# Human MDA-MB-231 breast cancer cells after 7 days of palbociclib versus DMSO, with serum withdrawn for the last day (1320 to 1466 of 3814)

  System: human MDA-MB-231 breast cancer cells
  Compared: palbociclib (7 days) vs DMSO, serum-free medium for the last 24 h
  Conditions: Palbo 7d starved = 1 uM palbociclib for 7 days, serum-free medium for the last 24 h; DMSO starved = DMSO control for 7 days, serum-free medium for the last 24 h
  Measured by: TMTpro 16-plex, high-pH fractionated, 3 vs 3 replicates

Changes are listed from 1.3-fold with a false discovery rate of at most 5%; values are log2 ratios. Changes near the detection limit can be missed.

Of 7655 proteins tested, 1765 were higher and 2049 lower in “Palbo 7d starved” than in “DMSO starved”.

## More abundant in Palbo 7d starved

| symbol | log2 ratio |
| --- | --- |
| NDUFA10 | +0.7 |
| AP2A1 | +0.7 |
| CNTNAP1 | +0.7 |
| DNAJC6 | +0.7 |
| ALDH4A1 | +0.7 |
| SLFN5 | +0.7 |
| NCOA4 | +0.7 |
| SRGN | +0.7 |
| SEC14L2 | +0.7 |
| GYS1 | +0.7 |
| GGPS1 | +0.7 |
| SLC30A7 | +0.7 |
| RHOQ | +0.7 |
| NDUFS7 | +0.7 |
| C19orf12 | +0.7 |
| CEP170B | +0.7 |
| TMED9 | +0.7 |
| PGK1 | +0.7 |
| PDIA4 | +0.7 |
| SEPTIN8 | +0.7 |
| ERO1A | +0.7 |
| FTL | +0.7 |
| SLC38A10 | +0.7 |
| ENG | +0.7 |
| MCU | +0.7 |
| CCDC90B | +0.7 |
| RAB11FIP1 | +0.7 |
| TRIM16 | +0.7 |
| RAB11A | +0.7 |
| PACC1 | +0.7 |
| CDR2L | +0.7 |
| EPB41L1 | +0.7 |
| B4GAT1 | +0.7 |
| DNAJC10 | +0.7 |
| ACADVL | +0.7 |
| ZDHHC9 | +0.7 |
| MAGT1 | +0.7 |
| CASP7 | +0.7 |
| VPS18 | +0.7 |
| GPD1L | +0.7 |
| COX6B1 | +0.7 |
| RHOC | +0.7 |
| CAST | +0.7 |
| MAOB | +0.7 |
| GPX4 | +0.7 |
| ATP2B4 | +0.7 |
| GDI1 | +0.7 |
| MYO1B | +0.7 |
| SQSTM1 | +0.7 |
| RETREG3 | +0.7 |
| CNDP2 | +0.7 |
| GALNT1 | +0.7 |
| GLTP | +0.7 |
| IGF2BP3 | +0.7 |
| PDE8A | +0.7 |
| MTCH2 | +0.7 |
| INPP5A | +0.7 |
| AP2A2 | +0.7 |
| HPS5 | +0.7 |
| SLC12A4 | +0.7 |
| LETMD1 | +0.7 |
| IKBKE | +0.7 |
| FBXL2 | +0.7 |
| MGLL | +0.7 |
| NDFIP1 | +0.7 |
| AGPAT4 | +0.7 |
| TP53I3 | +0.7 |
| PLCD1 | +0.7 |
| CD46 | +0.7 |
| CNN2 | +0.7 |
| ITGB1 | +0.7 |
| DHRS4 | +0.7 |
| NT5E | +0.7 |
| PTPRA | +0.7 |

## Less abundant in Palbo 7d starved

| gene name | log2 ratio |
| --- | --- |
| SF3A1 | -0.9 |
| NIPBL | -0.9 |
| TYW3 | -0.9 |
| NVL | -0.9 |
| COIL | -0.9 |
| UBE2E3 | -0.9 |
| PRPF18 | -0.9 |
| TSSC4 | -0.9 |
| CCNL1 | -0.9 |
| MAFF | -0.9 |
| RRP9 | -0.9 |
| BRD1 | -0.9 |
| PHF8 | -0.8 |
| QTRT1 | -0.8 |
| CLASRP | -0.8 |
| CRABP2 | -0.8 |
| NELFCD | -0.8 |
| AQR | -0.8 |
| KNOP1 | -0.8 |
| NSMCE2 | -0.8 |
| COL6A1 | -0.8 |
| MEPCE | -0.8 |
| PTPN2 | -0.8 |
| NELFE | -0.8 |
| RBM34 | -0.8 |
| WDR75 | -0.8 |
| IK | -0.8 |
| ASH2L | -0.8 |
| CTNNBL1 | -0.8 |
| PAF1 | -0.8 |
| TAF1B | -0.8 |
| COMMD6 | -0.8 |
| RRP12 | -0.8 |
| MGA | -0.8 |
| TRA2B | -0.8 |
| LEO1 | -0.8 |
| KIF18B | -0.8 |
| POGZ | -0.8 |
| ZNF24 | -0.8 |
| CEP76 | -0.8 |
| ZNF277 | -0.8 |
| UIMC1 | -0.8 |
| PNKP | -0.8 |
| PAPOLA | -0.8 |
| DDX49 | -0.8 |
| GTF2F1 | -0.8 |
| HNRNPA1 | -0.8 |
| PPP4R2 | -0.8 |
| NOPCHAP1 | -0.8 |
| UBR5 | -0.8 |
| DNAJC15 | -0.8 |
| NARF | -0.8 |
| GON4L | -0.8 |
| SGO2 | -0.8 |
| PRPF19 | -0.8 |
| PMF1 | -0.8 |
| RNF20 | -0.8 |
| MSANTD2 | -0.8 |
| WDR89 | -0.8 |
| PNN | -0.8 |
| EBNA1BP2 | -0.8 |
| PSME3IP1 | -0.8 |
| HLTF | -0.8 |
| AMD1 | -0.8 |
| RSBN1 | -0.8 |
| MTREX | -0.8 |
| SNAPC1 | -0.8 |
| PIN4 | -0.8 |
| MDN1 | -0.8 |
| ZWILCH | -0.8 |
| NR2C2AP | -0.8 |
| CBX5 | -0.8 |
| RNF2 | -0.8 |